XP_017273012.1 heterogeneous nuclear ribonucleoprotein A0-like, Kryptolebias marmoratus

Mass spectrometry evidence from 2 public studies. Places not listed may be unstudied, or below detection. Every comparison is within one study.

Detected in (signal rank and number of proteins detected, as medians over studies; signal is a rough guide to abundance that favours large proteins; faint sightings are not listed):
  forebrain: #95 of 1200 (1 study)
  brain: #140 of 810 (1 study)
  liver: #330 of 800 (1 study)